## Whole-cell proteome of cultured human osteoblasts (rows 1–442 of 7079)

Commercially sourced human osteoblasts were grown in osteoblast growth medium, UV-irradiated at 254 nm and lysed. Total proteins were then quantified by TMT-labelled mass spectrometry. These samples served as the non-malignant bone reference in a study of osteosarcoma RNA-binding proteins.

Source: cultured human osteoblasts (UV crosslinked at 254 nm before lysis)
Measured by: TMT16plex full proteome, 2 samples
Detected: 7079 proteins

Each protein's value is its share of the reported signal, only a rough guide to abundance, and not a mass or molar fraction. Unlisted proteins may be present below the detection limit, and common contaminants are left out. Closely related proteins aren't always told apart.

AHNAK (Neuroblast differentiation-associated protein AHNAK): 13000 ppm; VIM (Vimentin): 8200 ppm; MYH9 (Myosin-9): 7700 ppm; PLEC (Plectin): 7200 ppm; FLNA (Filamin-A): 5500 ppm; COL6A3 (Collagen alpha-3(VI) chain): 5100 ppm; TLN1 (Talin-1): 4600 ppm; ANXA2 (Annexin A2): 4400 ppm; TAGLN (Transgelin): 4300 ppm; VCL (Vinculin): 4100 ppm; DYNC1H1 (Cytoplasmic dynein 1 heavy chain 1): 4100 ppm; FN1 (Fibronectin): 3900 ppm; SPTAN1 (Spectrin alpha chain, non-erythrocytic 1): 3800 ppm; SPTBN1 (Spectrin beta chain, non-erythrocytic 1): 3600 ppm; P4HB (Protein disulfide-isomerase): 3400 ppm; PKM (Pyruvate kinase PKM): 3300 ppm; LRP1 (Prolow-density lipoprotein receptor-related protein 1): 3200 ppm; ANXA6 (Annexin A6): 2900 ppm; LMO7 (LIM domain only protein 7): 2900 ppm; STAT1 (Signal transducer and activator of transcription 1-alpha/beta): 2800 ppm; LMNA (Prelamin-A/C): 2800 ppm; FLNB (Filamin-B): 2700 ppm; CALD1 (Caldesmon): 2600 ppm; EEF2 (Elongation factor 2): 2500 ppm; FLNC (Filamin-C): 2500 ppm; HSP90B1 (Endoplasmin): 2500 ppm.
MYOF (Myoferlin): 2400 ppm; DSP (Desmoplakin): 2400 ppm; THBS1 (Thrombospondin-1): 2400 ppm; RRBP1 (Ribosome-binding protein 1): 2400 ppm; TNC (Tenascin): 2300 ppm; HSPA5 (Endoplasmic reticulum chaperone BiP): 2300 ppm; COL12A1 (Collagen alpha-1(XII) chain): 2200 ppm; CLTC (Clathrin heavy chain): 2200 ppm; PRKDC (DNA-dependent protein kinase catalytic subunit): 2100 ppm; CD63 (Tetraspanin): 2000 ppm; ACTN4 (Alpha-actinin-4): 2000 ppm; MACF1 (Microtubule-actin cross-linking factor 1, isoforms 1/2/3/5): 1900 ppm; EEA1 (Early endosome antigen 1): 1900 ppm; ACLY (ATP-citrate synthase): 1800 ppm; IQGAP1 (Ras GTPase-activating-like protein IQGAP1): 1800 ppm; PDIA3 (Protein disulfide-isomerase A3): 1800 ppm; PPIA (Peptidyl-prolyl cis-trans isomerase A): 1700 ppm; WDR1 (WD repeat-containing protein 1): 1700 ppm; HDLBP (High density lipoprotein binding protein (Vigilin), isoform CRA_a): 1700 ppm; TPM2 (Tropomyosin beta chain): 1700 ppm; UGDH (UDP-glucose 6-dehydrogenase): 1700 ppm; MYO1B (Unconventional myosin-Ib): 1700 ppm; ENO1 (Alpha-enolase): 1700 ppm; DST (Dystonin): 1700 ppm; MAP4 (Microtubule-associated protein): 1600 ppm; TPM4 (Tropomyosin alpha-4 chain): 1600 ppm.
MVP (Major vault protein): 1600 ppm; HSPA8 (Heat shock cognate 71 kDa protein): 1600 ppm; CKAP4 (Cytoskeleton-associated protein 4): 1600 ppm; COPA (Coatomer subunit alpha): 1500 ppm; ANXA1 (Annexin A1): 1500 ppm; UTRN (Utrophin): 1400 ppm; ANXA5 (Annexin A5): 1400 ppm; PPIB (Peptidyl-prolyl cis-trans isomerase B): 1400 ppm; MAP1B (Microtubule-associated protein 1B): 1400 ppm; GCN1 (Stalled ribosome sensor GCN1): 1400 ppm; SERPINH1 (Serpin H1): 1400 ppm; UACA (Uveal autoantigen with coiled-coil domains and ankyrin repeats): 1400 ppm; TPM1 (Tropomyosin alpha-1 chain): 1400 ppm; ACTN1 (Alpha-actinin-1): 1400 ppm; EEF1A1 (Elongation factor 1-alpha 1): 1400 ppm; MYO1C (Unconventional myosin-Ic): 1300 ppm; HNRNPM (Heterogeneous nuclear ribonucleoprotein M): 1300 ppm; HK1 (Hexokinase-1): 1300 ppm; LDHA (L-lactate dehydrogenase A chain): 1300 ppm; RPS3A (40S ribosomal protein S3a): 1300 ppm; FASN (Fatty acid synthase): 1300 ppm; PGK1 (Phosphoglycerate kinase 1): 1200 ppm; ANPEP (Aminopeptidase N): 1200 ppm; NT5E (5'-nucleotidase): 1200 ppm; CAP1 (Adenylyl cyclase-associated protein 1): 1200 ppm; CCT8 (T-complex protein 1 subunit theta): 1200 ppm.
ATP1A1 (Sodium/potassium-transporting ATPase subunit alpha-1): 1200 ppm; PDIA4 (Protein disulfide-isomerase A4): 1200 ppm; ATP5F1A (ATP synthase F(1) complex subunit alpha, mitochondrial): 1200 ppm; PDCD6IP (Programmed cell death 6-interacting protein): 1200 ppm; COPB2 (Coatomer subunit beta'): 1100 ppm; ITGB1 (Integrin beta-1): 1100 ppm; STIP1 (Stress-induced-phosphoprotein 1): 1100 ppm; EPRS1 (Bifunctional glutamate/proline--tRNA ligase): 1100 ppm; FHL2 (Four and a half LIM domains protein 2): 1100 ppm; EIF3A (Eukaryotic translation initiation factor 3 subunit A): 1100 ppm; VAT1 (Synaptic vesicle membrane protein VAT-1 homolog): 1100 ppm; HADHA (Trifunctional enzyme subunit alpha, mitochondrial): 1100 ppm; ATP5B (ATP synthase subunit beta, mitochondrial): 1100 ppm; HNRNPU (Heterogeneous nuclear ribonucleoprotein U): 1100 ppm; IKBIP (Inhibitor of nuclear factor kappa-B kinase-interacting protein): 1100 ppm; VCP (Transitional endoplasmic reticulum ATPase): 1100 ppm; COPB1 (Coatomer subunit beta): 1100 ppm; CCT5 (T-complex protein 1 subunit epsilon): 1100 ppm; GOLGB1 (Golgin subfamily B member 1): 1000 ppm; CAPN2 (Calpain-2 catalytic subunit): 1000 ppm; CTSD (Cathepsin D): 1000 ppm; TALDO1 (Transaldolase): 1000 ppm; HSP90AA1 (Heat shock protein HSP 90-alpha): 1000 ppm; ALDOA (Fructose-bisphosphate aldolase A): 1000 ppm; LRPPRC (Leucine-rich PPR motif-containing protein, mitochondrial): 1000 ppm; HSPA4 (Heat shock 70 kDa protein 4): 1000 ppm.
HSPD1 (60 kDa heat shock protein, mitochondrial): 1000 ppm; CTNNA1 (Catenin alpha-1): 990 ppm; UBR4 (E3 ubiquitin-protein ligase UBR4): 990 ppm; KTN1 (Kinectin): 980 ppm; CAND1 (Cullin-associated NEDD8-dissociated protein 1): 980 ppm; CCT3 (T-complex protein 1 subunit gamma): 970 ppm; UGGT1 (UDP-glucose:glycoprotein glucosyltransferase 1): 960 ppm; EHD2 (EH domain-containing protein 2): 950 ppm; SEC31A (Protein transport protein Sec31A): 950 ppm; ATP2A2 (Sarcoplasmic/endoplasmic reticulum calcium ATPase 2): 940 ppm; SLC25A3 (Solute carrier family 25 member 3): 930 ppm; SND1 (Staphylococcal nuclease domain-containing protein 1): 930 ppm; TGFBI (Transforming growth factor-beta-induced protein ig-h3): 920 ppm; MSN (Moesin): 910 ppm; RPS3 (40S ribosomal protein S3): 910 ppm; AARS1 (Alanine--tRNA ligase, cytoplasmic): 910 ppm; UBA1 (Ubiquitin-like modifier-activating enzyme 1): 900 ppm; CKAP5 (Cytoskeleton-associated protein 5): 900 ppm; MDH2 (Malate dehydrogenase, mitochondrial): 900 ppm; ARHGAP1 (Rho GTPase-activating protein 1): 900 ppm; GANAB (Neutral alpha-glucosidase AB): 890 ppm; MAP1A (Microtubule-associated protein 1A): 890 ppm; PLIN3 (Perilipin-3): 890 ppm; MTHFD1 (C-1-tetrahydrofolate synthase, cytoplasmic): 880 ppm; CALR (Calreticulin): 880 ppm; PLS3 (Plastin-3): 880 ppm.
PDLIM5 (PDZ and LIM domain protein 5): 880 ppm; CAPN1 (Calpain-1 catalytic subunit): 880 ppm; RPL3 (Large ribosomal subunit protein uL3): 880 ppm; EIF4G1 (Eukaryotic translation initiation factor 4 gamma 1): 880 ppm; FERMT2 (Fermitin family homolog 2): 870 ppm; MYLK (Myosin light chain kinase, smooth muscle): 870 ppm; UGP2 (UTP--glucose-1-phosphate uridylyltransferase): 870 ppm; CTTN (Src substrate cortactin): 870 ppm; GDI2 (Rab GDP dissociation inhibitor beta): 860 ppm; PSMD11 (26S proteasome non-ATPase regulatory subunit 11): 860 ppm; KIF5B (Kinesin-1 heavy chain): 860 ppm; TPR (Nucleoprotein TPR): 860 ppm; DDB1 (DNA damage-binding protein 1): 860 ppm; SCARB2 (Lysosome membrane protein 2): 860 ppm; ARPC2 (Actin-related protein 2/3 complex subunit 2): 850 ppm; COL6A2 (Collagen alpha-2(VI) chain): 850 ppm; RPN2 (Dolichyl-diphosphooligosaccharide--protein glycosyltransferase subunit 2): 850 ppm; DCLK1 (Serine/threonine-protein kinase DCLK1): 840 ppm; HSPA9 (Stress-70 protein, mitochondrial): 840 ppm; CORO1C (Coronin-1C): 840 ppm; XRCC6 (X-ray repair cross-complementing protein 6): 820 ppm; PRPF8 (Pre-mRNA-processing-splicing factor 8): 820 ppm; HUWE1 (E3 ubiquitin-protein ligase HUWE1): 820 ppm; YWHAZ (14-3-3 protein zeta/delta): 820 ppm; USO1 (General vesicular transport factor p115): 820 ppm; ITGAV (Integrin alpha-V): 820 ppm.
CCT2 (T-complex protein 1 subunit beta): 810 ppm; CANX (Calnexin): 810 ppm; DDX1 (ATP-dependent RNA helicase DDX1): 810 ppm; RPN1 (Dolichyl-diphosphooligosaccharide--protein glycosyltransferase subunit 1): 800 ppm; NPEPPS (Puromycin-sensitive aminopeptidase): 800 ppm; SEPTIN9 (Septin-9): 800 ppm; DPYSL2 (Dihydropyrimidinase-related protein 2): 800 ppm; KPNB1 (Importin subunit beta-1): 790 ppm; SDCBP (Syntenin-1): 790 ppm; DSTN (Destrin): 790 ppm; DCTN1 (Dynactin subunit 1): 790 ppm; CAPZB (Capping protein (Actin filament) muscle Z-line, beta, isoform CRA_a): 790 ppm; PGM1 (Phosphoglucomutase-1): 790 ppm; ANXA4 (Annexin A4): 790 ppm; LAMC1 (Laminin subunit gamma-1): 790 ppm; PFN1 (Profilin-1): 790 ppm; ATP6V1A (V-type proton ATPase catalytic subunit A): 790 ppm; COL6A1 (Collagen alpha-1(VI) chain): 780 ppm; HLA-A (HLA class I histocompatibility antigen, A alpha chain): 780 ppm; RPL4 (Large ribosomal subunit protein uL4): 780 ppm; RNH1 (Ribonuclease inhibitor): 780 ppm; RPL10A (Large ribosomal subunit protein uL1): 780 ppm; CTSB (Cathepsin B): 770 ppm; EDIL3 (EGF-like repeat and discoidin I-like domain-containing protein 3): 770 ppm; RAI14 (Ankycorbin): 770 ppm; YWHAE (14-3-3 protein epsilon): 770 ppm.
CAVIN1 (Caveolae-associated protein 1): 760 ppm; AKAP12 (A-kinase anchor protein 12): 760 ppm; RPS2 (Small ribosomal subunit protein uS5): 760 ppm; SCP2 (Sterol carrier protein 2): 760 ppm; RPL7 (Large ribosomal subunit protein uL30): 750 ppm; HSD17B4 (Peroxisomal multifunctional enzyme type 2): 750 ppm; PALLD (Palladin): 750 ppm; NIBAN2 (Protein Niban 2): 750 ppm; RAB7A (Ras-related protein Rab-7a): 750 ppm; AP2A1 (AP-2 complex subunit alpha-1): 750 ppm; PSMD1 (26S proteasome non-ATPase regulatory subunit 1): 750 ppm; GLG1 (Golgi apparatus protein 1): 750 ppm; PFKP (ATP-dependent 6-phosphofructokinase, platelet type): 750 ppm; MYO1D (Unconventional myosin-Id): 740 ppm; NNT (NAD(P) transhydrogenase, mitochondrial): 740 ppm; ACTR2 (Actin-related protein 2): 730 ppm; IMMT (MICOS complex subunit MIC60): 730 ppm; NCL (Nucleolin): 730 ppm; TKT (Transketolase): 730 ppm; LAP3 (Cytosol aminopeptidase): 730 ppm; ADH5 (Alcohol dehydrogenase class-3): 730 ppm; LDHB (L-lactate dehydrogenase B chain): 730 ppm; LIMA1 (LIM domain and actin-binding protein 1): 730 ppm; GARS1 (Glycine--tRNA ligase): 720 ppm; NSF (Vesicle-fusing ATPase): 720 ppm; NUMA1 (Nuclear mitotic apparatus protein 1): 720 ppm.
GFPT1 (Glutamine--fructose-6-phosphate aminotransferase [isomerizing] 1): 720 ppm; TPM3 (Tropomyosin alpha-3 chain): 710 ppm; HNRNPA2B1 (Heterogeneous nuclear ribonucleoproteins A2/B1): 710 ppm; EEF1G (Elongation factor 1-gamma): 710 ppm; VPS35 (Vacuolar protein sorting-associated protein 35): 710 ppm; RPL5 (Large ribosomal subunit protein uL18): 710 ppm; SNRNP200 (U5 small nuclear ribonucleoprotein 200 kDa helicase): 700 ppm; SEC24D (Protein transport protein Sec24D): 700 ppm; GSTO1 (Glutathione S-transferase omega-1): 700 ppm; SFPQ (Splicing factor, proline- and glutamine-rich): 700 ppm; CTNNB1 (Catenin beta-1): 700 ppm; COL1A2 (Collagen alpha-2(I) chain): 690 ppm; H4C1 (Histone H4): 690 ppm; SRP54 (Signal recognition particle subunit SRP54): 690 ppm; ARCN1 (Archain 1, isoform CRA_a): 690 ppm; SERPINE2 (Glia-derived nexin): 690 ppm; NCKAP1 (Nck-associated protein 1): 690 ppm; RANBP2 (E3 SUMO-protein ligase RanBP2): 680 ppm; ESYT1 (Extended synaptotagmin-1): 680 ppm; GOLGA4 (Golgin subfamily A member 4): 680 ppm; CCT6A (T-complex protein 1 subunit zeta): 680 ppm; RPL13A (Large ribosomal subunit protein uL13): 680 ppm; CCT4 (T-complex protein 1 subunit delta): 680 ppm; MFGE8 (Lactadherin): 680 ppm; ALCAM (CD166 antigen): 680 ppm; EHD1 (EH domain-containing protein 1): 680 ppm.
PITRM1 (Presequence protease, mitochondrial): 670 ppm; PYGL (Glycogen phosphorylase, liver form): 670 ppm; SERPINB6 (Serpin B6): 670 ppm; RARS1 (Arginine--tRNA ligase, cytoplasmic): 670 ppm; IPO5 (Importin-5): 660 ppm; AP3B1 (AP-3 complex subunit beta-1): 660 ppm; TAGLN2 (Transgelin-2): 660 ppm; DHX9 (ATP-dependent RNA helicase A): 660 ppm; CSRP1 (Cysteine and glycine-rich protein 1): 660 ppm; CLIC4 (Chloride intracellular channel protein 4): 660 ppm; OPTN (Optineurin): 650 ppm; EIF4G2 (Eukaryotic translation initiation factor 4 gamma 2): 650 ppm; PDLIM7 (PDZ and LIM domain protein 7): 650 ppm; CEMIP (Cell migration-inducing and hyaluronan-binding protein): 650 ppm; PDIA6 (Protein disulfide-isomerase A6): 650 ppm; NPM1 (Nucleophosmin): 650 ppm; SYNE1 (Nesprin-1): 650 ppm; CYB5R3 (NADH-cytochrome b5 reductase 3): 640 ppm; RPS4X (Small ribosomal subunit protein eS4, X isoform): 640 ppm; PSMC1 (26S proteasome regulatory subunit 4): 630 ppm; PYGB (Glycogen phosphorylase, brain form): 630 ppm; HNRNPUL2 (Heterogeneous nuclear ribonucleoprotein U-like protein 2): 630 ppm; HADHB (Trifunctional enzyme subunit beta, mitochondrial): 630 ppm; ARHGDIA (Rho GDP-dissociation inhibitor 1): 630 ppm; EIF3CL (Eukaryotic translation initiation factor 3 subunit C-like protein): 630 ppm; SEPT2 (Septin-2): 620 ppm.
MYH10 (Myosin-10): 620 ppm; CALU (Calumenin): 620 ppm; GBE1 (1,4-alpha-glucan-branching enzyme): 620 ppm; FKBP10 (Peptidyl-prolyl cis-trans isomerase FKBP10): 620 ppm; SEC22B (Vesicle-trafficking protein SEC22b): 620 ppm; ARPC1B (Actin-related protein 2/3 complex subunit 1B): 620 ppm; MYO1E (Unconventional myosin-Ie): 610 ppm; RECQL (ATP-dependent DNA helicase Q1): 610 ppm; G6PD (Glucose-6-phosphate 1-dehydrogenase): 610 ppm; ACTR3 (Actin-related protein 3): 610 ppm; ATP6V1E1 (V-type proton ATPase subunit E 1): 610 ppm; SQOR (Sulfide:quinone oxidoreductase, mitochondrial): 610 ppm; FKBP9 (Peptidyl-prolyl cis-trans isomerase FKBP9): 610 ppm; CAMK2D (Calcium/calmodulin-dependent protein kinase (CaM kinase) II delta, isoform CRA_e): 610 ppm; CNN3 (Calponin-3): 610 ppm; LMAN1 (Protein ERGIC-53): 600 ppm; MDH1 (Malate dehydrogenase, cytoplasmic): 600 ppm; CFL1 (Cofilin-1): 600 ppm; XPO1 (Exportin-1): 600 ppm; GOLGA3 (Golgin subfamily A member 3): 600 ppm; DNAJC3 (DnaJ homolog subfamily C member 3): 600 ppm; ASPH (Aspartyl/asparaginyl beta-hydroxylase): 600 ppm; SPAG9 (C-Jun-amino-terminal kinase-interacting protein 4): 600 ppm; PCYOX1 (Prenylcysteine oxidase 1): 600 ppm; TCP1 (T-complex protein 1 subunit alpha): 600 ppm; RPL7A (Large ribosomal subunit protein eL8): 590 ppm.
IFI16 (Gamma-interferon-inducible protein 16): 590 ppm; GOT2 (Aspartate aminotransferase, mitochondrial): 590 ppm; TPI1 (Triosephosphate isomerase): 590 ppm; FLII (Protein flightless-1 homolog): 590 ppm; CD109 (CD109 antigen): 590 ppm; CRYAB (Alpha-crystallin B chain): 590 ppm; HYOU1 (Hypoxia up-regulated protein 1): 580 ppm; BCAP31 (B-cell receptor-associated protein 31): 580 ppm; EIF3B (Eukaryotic translation initiation factor 3 subunit B): 580 ppm; MMP14 (Matrix metalloproteinase-14): 580 ppm; RCN1 (Reticulocalbin-1): 580 ppm; PSMD2 (26S proteasome non-ATPase regulatory subunit 2): 580 ppm; PGAM1 (Phosphoglycerate mutase 1): 580 ppm; LASP1 (LIM and SH3 domain protein 1): 570 ppm; SSB (Lupus La protein): 570 ppm; CCT7 (T-complex protein 1 subunit eta): 570 ppm; RPL9 (Large ribosomal subunit protein uL6): 570 ppm; UPF1 (Regulator of nonsense transcripts 1): 570 ppm; PARP1 (Poly [ADP-ribose] polymerase 1): 570 ppm; HSPG2 (Basement membrane-specific heparan sulfate proteoglycan core protein): 570 ppm; MAN2A1 (Alpha-mannosidase 2): 560 ppm; HSP90AB1 (Heat shock protein HSP 90-beta): 560 ppm; ALDH1L2 (Mitochondrial 10-formyltetrahydrofolate dehydrogenase): 560 ppm; HSPB1 (Heat shock protein beta-1): 560 ppm; LMNB1 (Lamin-B1): 560 ppm; FAP (Prolyl endopeptidase FAP): 550 ppm.
CAD (Multifunctional protein CAD): 550 ppm; IGF2R (Cation-independent mannose-6-phosphate receptor): 550 ppm; LARS1 (Leucine--tRNA ligase, cytoplasmic): 550 ppm; TGM2 (Protein-glutamine gamma-glutamyltransferase 2): 550 ppm; ROCK2 (Rho-associated protein kinase 2): 550 ppm; MPRIP (Myosin phosphatase Rho-interacting protein): 550 ppm; NNMT (Nicotinamide N-methyltransferase): 550 ppm; GJA1 (Gap junction alpha-1 protein): 540 ppm; RAD50 (DNA repair protein RAD50): 540 ppm; ALDH7A1 (Alpha-aminoadipic semialdehyde dehydrogenase): 540 ppm; MATR3 (Matrin-3): 540 ppm; RPS8 (Small ribosomal subunit protein eS8): 540 ppm; HGS (Hepatocyte growth factor-regulated tyrosine kinase substrate): 540 ppm; GART (Trifunctional purine biosynthetic protein adenosine-3): 540 ppm; RPS16 (Small ribosomal subunit protein uS9): 540 ppm; ANXA11 (Annexin A11): 540 ppm; VDAC1 (Non-selective voltage-gated ion channel VDAC1): 540 ppm; SEPTIN7 (Septin-7): 540 ppm; HLA-B (HLA class I histocompatibility antigen, B alpha chain): 530 ppm; HSPH1 (Heat shock protein 105 kDa): 530 ppm; EIF2S1 (Eukaryotic translation initiation factor 2 subunit 1): 530 ppm; CNN2 (Calponin): 530 ppm; PARP4 (Protein mono-ADP-ribosyltransferase PARP4): 530 ppm; SUCLG2 (Succinate--CoA ligase [GDP-forming] subunit beta, mitochondrial): 530 ppm; LMCD1 (LIM and cysteine-rich domains protein 1): 530 ppm; CACNA2D1 (Voltage-dependent calcium channel subunit alpha-2/delta-1): 530 ppm.
PSMD12 (26S proteasome non-ATPase regulatory subunit 12): 530 ppm; PSMD13 (26S proteasome non-ATPase regulatory subunit 13): 530 ppm; PLXNB2 (Plexin-B2): 520 ppm; FH (Fumarate hydratase, mitochondrial): 520 ppm; PHB2 (Prohibitin-2): 520 ppm; RUVBL2 (RuvB-like 2): 510 ppm; PGD (6-phosphogluconate dehydrogenase, decarboxylating): 510 ppm; SNX6 (Sorting nexin 6, isoform CRA_b): 510 ppm; FAM114A1 (Protein NOXP20): 510 ppm; LAMB1 (Laminin subunit beta-1): 510 ppm; EIF4A1 (Eukaryotic initiation factor 4A-I): 510 ppm; DNAJC13 (DnaJ homolog subfamily C member 13): 510 ppm; NONO (Non-POU domain-containing octamer-binding protein): 510 ppm; KCTD12 (BTB/POZ domain-containing protein KCTD12): 510 ppm; SEC23A (Protein transport protein Sec23A): 510 ppm; SDHA (Succinate dehydrogenase [ubiquinone] flavoprotein subunit, mitochondrial): 510 ppm; PTGR1 (Prostaglandin reductase 1): 510 ppm; LTA4H (Leukotriene A-4 hydrolase): 510 ppm; ZYX (Zyxin): 510 ppm; ACAT1 (Acetyl-CoA acetyltransferase, mitochondrial): 510 ppm; CTNND1 (Catenin delta-1): 510 ppm; COLGALT1 (Procollagen galactosyltransferase 1): 510 ppm; CAST (Calpastatin): 510 ppm; GPI (Glucose-6-phosphate isomerase): 510 ppm; XPNPEP1 (Xaa-Pro aminopeptidase 1): 510 ppm; CSDE1 (Cold shock domain-containing protein E1): 500 ppm.
BZW1 (eIF5-mimic protein 2): 500 ppm; ARPC5 (Actin-related protein 2/3 complex subunit 5): 500 ppm; HNRNPK (Heterogeneous nuclear ribonucleoprotein K): 500 ppm; S100A13 (Protein S100-A13): 500 ppm; YARS1 (Tyrosine--tRNA ligase, cytoplasmic): 500 ppm; PRRC2C (Protein PRRC2C): 500 ppm; AP2M1 (AP-2 complex subunit mu): 500 ppm; DOCK7 (Dedicator of cytokinesis protein 7): 500 ppm; CBR1 (Carbonyl reductase [NADPH] 1): 500 ppm; SRPRA (Signal recognition particle receptor subunit alpha): 490 ppm; ILK (Integrin-linked protein kinase): 490 ppm; MYO9B (Unconventional myosin-IXb): 490 ppm; CLIP1 (CAP-Gly domain-containing linker protein 1): 490 ppm; PSME2 (Proteasome activator complex subunit 2): 490 ppm; TRIOBP (TRIO and F-actin-binding protein): 490 ppm; PLOD1 (Procollagen-lysine,2-oxoglutarate 5-dioxygenase 1): 490 ppm; ECPAS (Proteasome-associated protein ECM29 homolog): 490 ppm; TPP2 (Tripeptidyl-peptidase 2): 490 ppm; ACO2 (Aconitate hydratase, mitochondrial): 490 ppm; CPNE1 (Copine-1): 490 ppm; PSMC3 (26S proteasome regulatory subunit 6A): 490 ppm; SF3B3 (Splicing factor 3B subunit 3): 480 ppm; PSMC2 (26S proteasome regulatory subunit 7): 480 ppm; GPD2 (Glycerol-3-phosphate dehydrogenase, mitochondrial): 480 ppm; RPLP0 (60S acidic ribosomal protein P0): 480 ppm; PSMC6 (26S protease regulatory subunit 10B): 480 ppm.
TES (Testin): 480 ppm; HERC4 (Probable E3 ubiquitin-protein ligase HERC4): 480 ppm; IMPDH2 (Inosine-5'-monophosphate dehydrogenase 2): 480 ppm; AHNAK2 (Protein AHNAK2): 480 ppm; RPS11 (Small ribosomal subunit protein uS17): 480 ppm; CUL1 (Cullin-1): 480 ppm; ILF3 (Interleukin enhancer-binding factor 3): 480 ppm; EIF3H (Eukaryotic translation initiation factor 3 subunit H): 480 ppm; AP2B1 (AP-2 complex subunit beta): 480 ppm; CSE1L (Exportin-2): 480 ppm; CPNE3 (Copine-3): 470 ppm; CD44 (CD44 antigen): 470 ppm; RAB3GAP2 (Rab3 GTPase-activating protein non-catalytic subunit): 470 ppm; DNM1L (Dynamin-1-like protein): 470 ppm; HNRNPC (Heterogeneous nuclear ribonucleoproteins C1/C2): 470 ppm; GBF1 (Golgi-specific brefeldin A-resistance guanine nucleotide exchange factor 1): 470 ppm; PPP1R12A (Protein phosphatase 1 regulatory subunit 12A): 470 ppm; EEF1D (Elongation factor 1-delta): 470 ppm; RPL14 (Large ribosomal subunit protein eL14): 460 ppm; TPD52L2 (Tumor protein D54): 460 ppm; UQCRC2 (Cytochrome b-c1 complex subunit 2, mitochondrial): 460 ppm; TOMM70 (Mitochondrial import receptor subunit TOM70): 460 ppm; CORO1B (Coronin-1B): 460 ppm; RPSA (40S ribosomal protein SA): 460 ppm; RTCB (RNA-splicing ligase RtcB homolog): 460 ppm; MYO6 (Unconventional myosin-VI): 460 ppm.
ACO1 (Cytoplasmic aconitate hydratase): 460 ppm; TUBB6 (Tubulin beta-6 chain): 460 ppm; EFTUD2 (116 kDa U5 small nuclear ribonucleoprotein component): 460 ppm; EML4 (Echinoderm microtubule-associated protein-like 4): 460 ppm; NBAS (NBAS subunit of NRZ tethering complex): 460 ppm; ADD3 (Gamma-adducin): 460 ppm; PHLDB1 (Pleckstrin homology-like domain family B member 1): 460 ppm; SYNCRIP (Heterogeneous nuclear ribonucleoprotein Q): 450 ppm; LMNB2 (Lamin B2, isoform CRA_a): 450 ppm; LARP1 (La-related protein 1): 450 ppm; ATP5F1C (ATP synthase F(1) complex subunit gamma, mitochondrial): 450 ppm; NEXN (Nexilin): 450 ppm; GALNT2 (Polypeptide N-acetylgalactosaminyltransferase 2): 450 ppm; TJP2 (Tight junction protein 2): 450 ppm; DARS (Aspartate--tRNA ligase, cytoplasmic): 450 ppm; CCN2 (CCN family member 2): 450 ppm; CPAMD8 (C3 and PZP-like alpha-2-macroglobulin domain-containing protein 8): 450 ppm; ALDH18A1 (Delta-1-pyrroline-5-carboxylate synthase): 450 ppm; MIA3 (Transport and Golgi organization protein 1 homolog): 450 ppm; CLIP2 (CAP-Gly domain-containing linker protein 2): 450 ppm; SHMT2 (Serine hydroxymethyltransferase, mitochondrial): 450 ppm; CARS1 (Cysteine--tRNA ligase, cytoplasmic): 450 ppm; SRP72 (Signal recognition particle subunit SRP72): 450 ppm; PGM3 (Phosphoacetylglucosamine mutase): 450 ppm; RPS18 (Small ribosomal subunit protein uS13): 440 ppm; EIF5B (Eukaryotic translation initiation factor 5B): 440 ppm.

Besides cytoskeletal and adhesion proteins such as vimentin, filamins, talin and vinculin, the list is rich in secreted matrix proteins (collagens VI and XII, fibronectin, tenascin, thrombospondin-1), as expected of matrix-producing bone cells. The ranking rests on summed reporter-ion signal, which favours very large proteins such as AHNAK, plectin and dynein heavy chain. The two replicates are repeat cultures of the same commercial cells, not separate donors.